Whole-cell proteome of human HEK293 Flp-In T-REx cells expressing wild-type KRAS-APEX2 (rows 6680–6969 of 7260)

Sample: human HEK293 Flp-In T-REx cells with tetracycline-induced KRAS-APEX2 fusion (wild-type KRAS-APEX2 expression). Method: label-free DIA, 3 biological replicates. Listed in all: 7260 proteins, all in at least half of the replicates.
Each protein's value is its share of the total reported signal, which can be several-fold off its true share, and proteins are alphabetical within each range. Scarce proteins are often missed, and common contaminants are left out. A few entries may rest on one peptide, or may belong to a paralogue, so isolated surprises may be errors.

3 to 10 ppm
{"symbol": "ABL1", "name": "Tyrosine-protein kinase ABL1"}
{"symbol": "ADARB1", "name": "Double-stranded RNA-specific editase 1"}
{"symbol": "ALKBH1", "name": "Nucleic acid dioxygenase ALKBH1"}
{"symbol": "AMN1", "name": "Protein AMN1 homolog"}
{"symbol": "ANKRD26", "name": "Ankyrin repeat domain-containing protein 26"}
{"symbol": "ARSB", "name": "Arylsulfatase B"}
{"symbol": "ARVCF", "name": "Splicing regulator ARVCF"}
{"symbol": "ASPM", "name": "Abnormal spindle-like microcephaly-associated protein"}
{"symbol": "ATF2", "name": "Cyclic AMP-dependent transcription factor ATF-2"}
{"symbol": "ATN1", "name": "Atrophin-1"}
{"symbol": "ATP11B", "name": "Phospholipid-transporting ATPase IF"}
{"symbol": "B3GLCT", "name": "Beta-1,3-glucosyltransferase"}
{"symbol": "BDP1", "name": "Transcription factor TFIIIB component B'' homolog"}
{"symbol": "BICRA", "name": "BRD4-interacting chromatin-remodeling complex-associated protein"}
{"symbol": "BRCA2", "name": "Breast cancer type 2 susceptibility protein"}
{"symbol": "C22orf39", "name": "Synaptic plasticity regulator PANTS"}
{"symbol": "C2CD2L", "name": "Phospholipid transfer protein C2CD2L"}
{"symbol": "C6orf132", "name": "Uncharacterized protein C6orf132"}
{"symbol": "CASTOR2", "name": "Cytosolic arginine sensor for mTORC1 subunit 2"}
{"symbol": "CASZ1", "name": "Zinc finger protein castor homolog 1"}
{"symbol": "CBX6", "name": "Chromobox protein homolog 6"}
{"symbol": "CCDC102A", "name": "Coiled-coil domain-containing protein 102A"}
{"symbol": "CCDC174", "name": "Coiled-coil domain-containing protein 174"}
{"symbol": "CCDC186", "name": "Coiled-coil domain-containing protein 186"}
{"symbol": "CCDC88C", "name": "Protein Daple"}
{"symbol": "CCNE1", "name": "G1/S-specific cyclin-E1"}
{"symbol": "CCNT2", "name": "Cyclin-T2"}
{"symbol": "CD109", "name": "CD109 antigen"}
{"symbol": "CDK5RAP2", "name": "CDK5 regulatory subunit-associated protein 2"}
{"symbol": "CDR2", "name": "Cerebellar degeneration-related protein 2"}
{"symbol": "CDS1", "name": "Phosphatidate cytidylyltransferase 1"}
{"symbol": "CEP350", "name": "Centrosome-associated protein 350"}
{"symbol": "CEP78", "name": "Centrosomal protein of 78 kDa"}
{"symbol": "CHPF2", "name": "Chondroitin sulfate glucuronyltransferase"}
{"symbol": "COP1", "name": "E3 ubiquitin-protein ligase COP1"}
{"symbol": "COX18", "name": "Cytochrome c oxidase assembly protein COX18, mitochondrial"}
{"symbol": "CPEB4", "name": "Cytoplasmic polyadenylation element-binding protein 4"}
{"symbol": "CRIP2", "name": "Cysteine-rich protein 2"}
{"symbol": "CRTC3", "name": "CREB-regulated transcription coactivator 3"}
{"symbol": "CRYBG3", "name": "Very large A-kinase anchor protein"}
{"symbol": "CTDSP1", "name": "Carboxy-terminal domain RNA polymerase II polypeptide A small phosphatase 1"}
{"symbol": "CYBC1", "name": "Cytochrome b-245 chaperone 1"}
{"symbol": "CYP2S1", "name": "Cytochrome P450 2S1"}
{"symbol": "DAAM1", "name": "Disheveled-associated activator of morphogenesis 1"}
{"symbol": "DCAF5", "name": "DDB1- and CUL4-associated factor 5"}
{"symbol": "DGKA", "name": "Diacylglycerol kinase alpha"}
{"symbol": "DHRS2", "name": "Dehydrogenase/reductase SDR family member 2, mitochondrial"}
{"symbol": "DOCK6", "name": "Dedicator of cytokinesis protein 6"}
{"symbol": "DOLK", "name": "Dolichol kinase"}
{"symbol": "DPH7", "name": "Diphthine methyltransferase"}
{"symbol": "DPY30", "name": "Protein dpy-30 homolog"}
{"symbol": "DTX3", "name": "Probable E3 ubiquitin-protein ligase DTX3"}
{"symbol": "DUSP14", "name": "Dual specificity protein phosphatase 14"}
{"symbol": "EFHC1", "name": "EF-hand domain-containing protein 1"}
{"symbol": "EME1", "name": "Structure-specific endonuclease subunit EME1"}
{"symbol": "EPHB4", "name": "Ephrin type-B receptor 4"}
{"symbol": "EPHX4", "name": "Epoxide hydrolase 4"}
{"symbol": "FANCL", "name": "E3 ubiquitin-protein ligase FANCL"}
{"symbol": "FBH1", "name": "F-box DNA helicase 1"}
{"symbol": "FBLN1", "name": "Fibulin-1"}
{"symbol": "FEZ2", "name": "Fasciculation and elongation protein zeta-2"}
{"symbol": "FHIP2B", "name": "FHF complex subunit HOOK-interacting protein 2B"}
{"symbol": "FOXJ2", "name": "Forkhead box protein J2"}
{"symbol": "FOXJ3", "name": "Forkhead box protein J3"}
{"symbol": "FZD7/FZD2", "name": "Frizzled-7"}
{"symbol": "GALNS", "name": "N-acetylgalactosamine-6-sulfatase"}
{"symbol": "GFOD1", "name": "Glucose-fructose oxidoreductase domain-containing protein 1"}
{"symbol": "GKAP1", "name": "G kinase-anchoring protein 1"}
{"symbol": "GOLGA1", "name": "Golgin subfamily A member 1"}
{"symbol": "GPBP1L1", "name": "Vasculin-like protein 1"}
{"symbol": "GSDME", "name": "Gasdermin-E"}
{"symbol": "HAO2/HAO1", "name": "2-Hydroxyacid oxidase 2"}
{"symbol": "HERPUD1", "name": "Homocysteine-responsive endoplasmic reticulum-resident ubiquitin-like domain member 1 protein"}
{"symbol": "HIC2", "name": "Hypermethylated in cancer 2 protein"}
{"symbol": "HOMER2", "name": "Homer protein homolog 2"}
{"symbol": "HOXA9", "name": "Homeobox protein Hox-A9"}
{"symbol": "HOXB6", "name": "Homeobox protein Hox-B6"}
{"symbol": "HSF2", "name": "Heat shock factor protein 2"}
{"symbol": "IFT20", "name": "Intraflagellar transport protein 20 homolog"}
{"symbol": "ING1", "name": "Inhibitor of growth protein 1"}
{"symbol": "INO80B", "name": "INO80 complex subunit B"}
{"symbol": "IRF5", "name": "Interferon regulatory factor 5"}
{"symbol": "ITFG1", "name": "T-cell immunomodulatory protein"}
{"symbol": "KBTBD7", "name": "Kelch repeat and BTB domain-containing protein 7"}
{"symbol": "KCNK12", "name": "Potassium channel subfamily K member 12"}
{"symbol": "KIRREL1", "name": "Kin of IRRE-like protein 1"}
{"symbol": "KLHDC2", "name": "Kelch domain-containing protein 2"}
{"symbol": "LEPROT", "name": "Leptin receptor gene-related protein"}
{"symbol": "LRCH4", "name": "Leucine-rich repeat and calponin homology domain-containing protein 4"}
{"symbol": "LRIF1", "name": "Ligand-dependent nuclear receptor-interacting factor 1"}
{"symbol": "LRRC14", "name": "Leucine-rich repeat-containing protein 14"}
{"symbol": "LRRC8C", "name": "Volume-regulated anion channel subunit LRRC8C"}
{"symbol": "MAP9", "name": "Microtubule-associated protein 9"}
{"symbol": "MARCHF6", "name": "E3 ubiquitin-protein ligase MARCHF6"}
{"symbol": "MBOAT1", "name": "Membrane-bound glycerophospholipid O-acyltransferase 1"}
{"symbol": "MCEE", "name": "Methylmalonyl-CoA epimerase, mitochondrial"}
{"symbol": "MCL1", "name": "Induced myeloid leukemia cell differentiation protein Mcl-1"}
{"symbol": "MED7", "name": "Mediator of RNA polymerase II transcription subunit 7"}
{"symbol": "METTL6", "name": "tRNA N(3)-cytidine methyltransferase METTL6"}
{"symbol": "MFSD8", "name": "Major facilitator superfamily domain-containing protein 8"}
{"symbol": "MMADHC", "name": "Cobalamin trafficking protein CblD"}
{"symbol": "MRM1", "name": "rRNA methyltransferase 1, mitochondrial"}
{"symbol": "MTERF1", "name": "Transcription termination factor 1, mitochondrial"}
{"symbol": "MTFR1", "name": "Mitochondrial fission regulator 1"}
{"symbol": "MTG2", "name": "Mitochondrial ribosome-associated GTPase 2"}
{"symbol": "MTM1", "name": "Myotubularin"}
{"symbol": "MTRF1L", "name": "Peptide chain release factor 1-like, mitochondrial"}
{"symbol": "MTUS1", "name": "Microtubule-associated tumor suppressor 1"}
{"symbol": "MYORG", "name": "Myogenesis-regulating glycosidase"}
{"symbol": "NACA4P", "name": "Putative nascent polypeptide-associated complex subunit alpha-like protein"}
{"symbol": "NBEA", "name": "Neurobeachin"}
{"symbol": "NBEAL2", "name": "Neurobeachin-like protein 2"}
{"symbol": "NCOA6", "name": "Nuclear receptor coactivator 6"}
{"symbol": "NEIL2", "name": "Endonuclease 8-like 2"}
{"symbol": "NEK3", "name": "Serine/threonine-protein kinase Nek3"}
{"symbol": "NEK4", "name": "Serine/threonine-protein kinase Nek4"}
{"symbol": "NEO1", "name": "Neogenin"}
{"symbol": "NKIRAS1", "name": "NF-kappa-B inhibitor-interacting Ras-like protein 1"}
{"symbol": "NOCT", "name": "Nocturnin"}
{"symbol": "NOTCH1", "name": "Neurogenic locus notch homolog protein 1"}
{"symbol": "NPTX1", "name": "Neuronal pentraxin-1"}
{"symbol": "NUS1", "name": "Dehydrodolichyl diphosphate synthase complex subunit NUS1"}
{"symbol": "OBI1", "name": "ORC ubiquitin ligase 1"}
{"symbol": "ORC1", "name": "Origin recognition complex subunit 1"}
{"symbol": "OTUD3", "name": "OTU domain-containing protein 3"}
{"symbol": "PACS2", "name": "Phosphofurin acidic cluster sorting protein 2"}
{"symbol": "PAG1", "name": "Phosphoprotein associated with glycosphingolipid-enriched microdomains 1"}
{"symbol": "PAPOLG", "name": "Poly(A) polymerase gamma"}
{"symbol": "PARP12", "name": "Protein mono-ADP-ribosyltransferase PARP12"}
{"symbol": "PARP14", "name": "Protein mono-ADP-ribosyltransferase PARP14"}
{"symbol": "PARP16", "name": "Protein mono-ADP-ribosyltransferase PARP16"}
{"symbol": "PCDH9", "name": "Protocadherin-9"}
{"symbol": "PDSS1", "name": "All trans-polyprenyl-diphosphate synthase PDSS1"}
{"symbol": "PGAP4", "name": "GPI-N-acetylgalactosamine transferase PGAP4"}
{"symbol": "PHYH", "name": "Phytanoyl-CoA dioxygenase, peroxisomal"}
{"symbol": "PLCB1", "name": "1-phosphatidylinositol 4,5-bisphosphate phosphodiesterase beta-1"}
{"symbol": "PLCB4", "name": "1-phosphatidylinositol 4,5-bisphosphate phosphodiesterase beta-4"}
{"symbol": "POLR3H", "name": "DNA-directed RNA polymerase III subunit RPC8"}
{"symbol": "PPDPF", "name": "Pancreatic progenitor cell differentiation and proliferation factor"}
{"symbol": "PPFIA3", "name": "Liprin-alpha-3"}
{"symbol": "PPP1R35", "name": "Protein phosphatase 1 regulatory subunit 35"}
{"symbol": "PPP1R9A", "name": "Neurabin-1"}
{"symbol": "PRMT9", "name": "Protein arginine N-methyltransferase 9"}
{"symbol": "PRR36", "name": "Proline-rich protein 36"}
{"symbol": "PTCD2", "name": "Pentatricopeptide repeat-containing protein 2, mitochondrial"}
{"symbol": "PTPN3", "name": "Tyrosine-protein phosphatase non-receptor type 3"}
{"symbol": "RAB27B/RAB27A", "name": "Ras-related protein Rab-27B"}
{"symbol": "RAPGEF2", "name": "Rap guanine nucleotide exchange factor 2"}
{"symbol": "RASSF7", "name": "Ras association domain-containing protein 7"}
{"symbol": "RERE", "name": "Arginine-glutamic acid dipeptide repeats protein"}
{"symbol": "REXO1", "name": "RNA exonuclease 1 homolog"}
{"symbol": "RFXAP", "name": "Regulatory factor X-associated protein"}
{"symbol": "RHOBTB3", "name": "Rho-related BTB domain-containing protein 3"}
{"symbol": "RND3", "name": "Rho-related GTP-binding protein RhoE"}
{"symbol": "RNF10", "name": "E3 ubiquitin-protein ligase RNF10"}
{"symbol": "RNF146", "name": "E3 ubiquitin-protein ligase RNF146"}
{"symbol": "RNF41", "name": "E3 ubiquitin-protein ligase NRDP1"}
{"symbol": "RUFY2", "name": "RUN and FYVE domain-containing protein 2"}
{"symbol": "RUNX1", "name": "Runt-related transcription factor 1"}
{"symbol": "RUNX3", "name": "Runt-related transcription factor 3"}
{"symbol": "SASH1", "name": "SAM and SH3 domain-containing protein 1"}
{"symbol": "SCAI", "name": "Protein SCAI"}
{"symbol": "SCAP", "name": "Sterol regulatory element-binding protein cleavage-activating protein"}
{"symbol": "SCAPER", "name": "S phase cyclin A-associated protein in the endoplasmic reticulum"}
{"symbol": "SDHAF1", "name": "Succinate dehydrogenase assembly factor 1, mitochondrial"}
{"symbol": "SDK1", "name": "Protein sidekick-1"}
{"symbol": "SEC14L1", "name": "SEC14-like protein 1"}
{"symbol": "SEPTIN5", "name": "Septin-5"}
{"symbol": "SERINC3", "name": "Serine incorporator 3"}
{"symbol": "SGPP2", "name": "Sphingosine-1-phosphate phosphatase 2"}
{"symbol": "SHB", "name": "SH2 domain-containing adapter protein B"}
{"symbol": "SIMC1", "name": "SUMO-interacting motif-containing protein 1"}
{"symbol": "SLC12A9", "name": "Solute carrier family 12 member 9"}
{"symbol": "SLC20A2", "name": "Sodium-dependent phosphate transporter 2"}
{"symbol": "SLC26A2", "name": "Sulfate transporter"}
{"symbol": "SLC38A9", "name": "Neutral amino acid transporter 9"}
{"symbol": "SLC39A1", "name": "Zinc transporter ZIP1"}
{"symbol": "SLC39A6", "name": "Zinc transporter ZIP6"}
{"symbol": "SLC6A9", "name": "Sodium- and chloride-dependent glycine transporter 1"}
{"symbol": "SLC7A11", "name": "Cystine/glutamate transporter"}
{"symbol": "SNAPC3", "name": "snRNA-activating protein complex subunit 3"}
{"symbol": "STK17B", "name": "Serine/threonine-protein kinase 17B"}
{"symbol": "SUGCT", "name": "Succinyl-CoA:glutarate CoA-transferase"}
{"symbol": "SYTL5", "name": "Synaptotagmin-like protein 5"}
{"symbol": "TACC2", "name": "Transforming acidic coiled-coil-containing protein 2"}
{"symbol": "TAF1A", "name": "TATA box-binding protein-associated factor RNA polymerase I subunit A"}
{"symbol": "TECPR1", "name": "Tectonin beta-propeller repeat-containing protein 1"}
{"symbol": "TERF1", "name": "Telomeric repeat-binding factor 1"}
{"symbol": "TESC", "name": "Calcineurin B homologous protein 3"}
{"symbol": "TFEB", "name": "Transcription factor EB"}
{"symbol": "TFPT", "name": "TCF3 fusion partner"}
{"symbol": "TMEM126B", "name": "Complex I assembly factor TMEM126B, mitochondrial"}
{"symbol": "TMSB4X/TMSB10", "name": "Thymosin beta-4"}
{"symbol": "TRAF3IP1", "name": "TRAF3-interacting protein 1"}
{"symbol": "TRPT1", "name": "tRNA 2'-phosphotransferase 1"}
{"symbol": "TSC1", "name": "Hamartin"}
{"symbol": "TTL", "name": "Tubulin--tyrosine ligase"}
{"symbol": "TUBB8", "name": "Tubulin beta-8 chain"}
{"symbol": "ULK1", "name": "Serine/threonine-protein kinase ULK1"}
{"symbol": "USP33", "name": "Ubiquitin carboxyl-terminal hydrolase 33"}
{"symbol": "USP54", "name": "Ubiquitin carboxyl-terminal hydrolase 54"}
{"symbol": "UST", "name": "Uronyl 2-sulfotransferase"}
{"symbol": "WASF3", "name": "Actin-binding protein WASF3"}
{"symbol": "WDR20", "name": "WD repeat-containing protein 20"}
{"symbol": "WDR35", "name": "WD repeat-containing protein 35"}
{"symbol": "WHR1", "name": "Winged helix repair factor 1"}
{"symbol": "YIF1A", "name": "Protein YIF1A"}
{"symbol": "ZFAND2B", "name": "AN1-type zinc finger protein 2B"}
{"symbol": "ZHX1", "name": "Zinc fingers and homeoboxes protein 1"}
{"symbol": "ZNF217", "name": "Zinc finger protein 217"}
{"symbol": "ZNF227", "name": "Zinc finger protein 227"}
{"symbol": "ZNF316", "name": "Zinc finger protein 316"}
{"symbol": "ZNF483", "name": "Zinc finger protein 483"}
{"symbol": "ZNF581", "name": "Zinc finger protein 581"}
{"symbol": "ZNF689", "name": "Zinc finger protein 689"}

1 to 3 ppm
{"gene": "ARHGEF26", "description": "Rho guanine nucleotide exchange factor 26"}
{"gene": "ATP23", "description": "Mitochondrial inner membrane protease ATP23 homolog"}
{"gene": "BAHD1", "description": "Bromo adjacent homology domain-containing 1 protein"}
{"gene": "BCL2L12", "description": "Bcl-2-like protein 12"}
{"gene": "BCL9", "description": "B-cell CLL/lymphoma 9 protein"}
{"gene": "BNIP3L", "description": "BCL2/adenovirus E1B 19 kDa protein-interacting protein 3-like"}
{"gene": "C2orf69", "description": "Mitochondrial protein C2orf69"}
{"gene": "C5orf34", "description": "Uncharacterized protein C5orf34"}
{"gene": "CADPS2", "description": "Calcium-dependent secretion activator 2"}
{"gene": "CCDC77", "description": "Coiled-coil domain-containing protein 77"}
{"gene": "CMTR2", "description": "Cap-specific mRNA (nucleoside-2'-O-)-methyltransferase 2"}
{"gene": "CR2", "description": "Complement receptor type 2"}
{"gene": "CRAT", "description": "Carnitine O-acetyltransferase"}
{"gene": "CSNK1G2", "description": "Casein kinase I isoform gamma-2"}
{"gene": "DCAF12", "description": "DDB1- and CUL4-associated factor 12"}
{"gene": "DLX1/DLX6", "description": "Homeobox protein DLX-1"}
{"gene": "DOCK9", "description": "Dedicator of cytokinesis protein 9"}
{"gene": "EHD3", "description": "EH domain-containing protein 3"}
{"gene": "ENGASE", "description": "Cytosolic endo-beta-N-acetylglucosaminidase"}
{"gene": "ETV3", "description": "ETS translocation variant 3"}
{"gene": "FANCE", "description": "Fanconi anemia group E protein"}
{"gene": "FBXW4", "description": "F-box/WD repeat-containing protein 4"}
{"gene": "GALNT16/GALNT14", "description": "Polypeptide N-acetylgalactosaminyltransferase 16"}
{"gene": "GID4", "description": "Glucose-induced degradation protein 4 homolog"}
{"gene": "GOSR2", "description": "Golgi SNAP receptor complex member 2"}
{"gene": "GTPBP8", "description": "GTP-binding protein 8"}
{"gene": "HDAC5", "description": "Histone deacetylase 5"}
{"gene": "HELZ2", "description": "3'-5' exoribonuclease HELZ2"}
{"gene": "HJURP", "description": "Holliday junction recognition protein"}
{"gene": "IFT57", "description": "Intraflagellar transport protein 57 homolog"}
{"gene": "IL18", "description": "Interleukin-18"}
{"gene": "ING5", "description": "Inhibitor of growth protein 5"}
{"gene": "MAP3K1", "description": "Mitogen-activated protein kinase kinase kinase 1"}
{"gene": "MAP4K3", "description": "Mitogen-activated protein kinase kinase kinase kinase 3"}
{"gene": "MARCHF7", "description": "E3 ubiquitin-protein ligase MARCHF7"}
{"gene": "MCC", "description": "Colorectal mutant cancer protein"}
{"gene": "METTL21A", "description": "Protein N-lysine methyltransferase METTL21A"}
{"gene": "MINDY1", "description": "Ubiquitin carboxyl-terminal hydrolase MINDY-1"}
{"gene": "MKRN4P", "description": "Putative E3 ubiquitin-protein ligase makorin-4"}
{"gene": "MVB12B", "description": "Multivesicular body subunit 12B"}
{"gene": "NEBL", "description": "Nebulette"}
{"gene": "ODF2", "description": "Outer dense fiber protein 2"}
{"gene": "PAFAH2", "description": "Platelet-activating factor acetylhydrolase 2, cytoplasmic"}
{"gene": "PJA1", "description": "E3 ubiquitin-protein ligase Praja-1"}
{"gene": "POLK", "description": "DNA polymerase kappa"}
{"gene": "POMK", "description": "Protein O-mannose kinase"}
{"gene": "PRKCZ", "description": "Protein kinase C zeta type"}
{"gene": "PXDN", "description": "Peroxidasin homolog"}
{"gene": "RAD17", "description": "Cell cycle checkpoint protein RAD17"}
{"gene": "RADIL", "description": "Ras-associating and dilute domain-containing protein"}
{"gene": "RAP1GAP2", "description": "Rap1 GTPase-activating protein 2"}
{"gene": "RFX7", "description": "DNA-binding protein RFX7"}
{"gene": "RGP1", "description": "RAB6A-GEF complex partner protein 2"}
{"gene": "RNF149", "description": "E3 ubiquitin-protein ligase RNF149"}
{"gene": "SAMD11", "description": "Sterile alpha motif domain-containing protein 11"}
{"gene": "SAT1", "description": "Diamine acetyltransferase 1"}
{"gene": "SDHAF2", "description": "Succinate dehydrogenase assembly factor 2, mitochondrial"}
{"gene": "SIAH1", "description": "E3 ubiquitin-protein ligase SIAH1"}
{"gene": "SIPA1", "description": "Signal-induced proliferation-associated protein 1"}
{"gene": "SLC38A10", "description": "Solute carrier family 38 member 10"}
{"gene": "SLC4A4", "description": "Electrogenic sodium bicarbonate cotransporter 1"}
{"gene": "SMIM13", "description": "Small integral membrane protein 13"}
{"gene": "SNAPC2", "description": "snRNA-activating protein complex subunit 2"}
{"gene": "TGFBR1", "description": "TGF-beta receptor type-1"}
{"gene": "TSC22D2", "description": "TSC22 domain family protein 2"}
{"gene": "TSPAN9", "description": "Tetraspanin-9"}
{"gene": "TTC12", "description": "Tetratricopeptide repeat protein 12"}
{"gene": "USP32", "description": "Ubiquitin carboxyl-terminal hydrolase 32"}
{"gene": "VRK2", "description": "Serine/threonine-protein kinase VRK2"}
{"gene": "ZDHHC18", "description": "Palmitoyltransferase ZDHHC18"}
{"gene": "ZHX3", "description": "Zinc fingers and homeoboxes protein 3"}
{"gene": "ZNF292", "description": "Zinc finger protein 292"}
{"gene": "ZNF358", "description": "Zinc finger protein 358"}
{"gene": "ZNFX1", "description": "NFX1-type zinc finger-containing protein 1"}
{"gene": "ZZZ3", "description": "ZZ-type zinc finger-containing protein 3"}